Streptomyces coelicolor SCO1773 (Alanine dehydrogenase)

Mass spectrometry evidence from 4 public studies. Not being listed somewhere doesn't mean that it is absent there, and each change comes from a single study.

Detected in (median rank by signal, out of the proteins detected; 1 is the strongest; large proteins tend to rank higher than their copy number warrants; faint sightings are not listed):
- cultured cells  rank 330 of 1900 (4 studies, 20 to 1300)

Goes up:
- 41 h vs 29 h after inoculation (after vs before phosphate depletion) [mycelium of Streptomyces coelicolor M145 from batch fermentations]: 13× (n=3)
- 65 h vs 33 h after inoculation (after vs before phosphate depletion) [mycelium of Streptomyces coelicolor M1152 from batch fermentations]: 13× (n=3)
- M1152 vs M145 at 33 h after inoculation [mycelium of Streptomyces coelicolor M1152 from batch fermentations vs mycelium of Streptomyces coelicolor M145 from batch fermentations]: 2× (n=3)

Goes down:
- strain 2H1A vs wild type [Streptomyces coelicolor colonies grown on SFM agar]: 1.9× (n=3)
- strain 2H1I vs wild type [Streptomyces coelicolor colonies grown on SFM agar]: 2.1× (n=3)
- strain 8H1B vs wild type [Streptomyces coelicolor colonies grown on SFM agar]: 2.6× (n=3)
- strain 9H1B vs wild type [Streptomyces coelicolor colonies grown on SFM agar]: 2.2× (n=3)
- atrA overexpression vs empty vector, both in scbA deletion strain, 27 h [Streptomyces coelicolor A3(2) scbA deletion strains grown on solid 79NG medium]: 1.5× (n=3)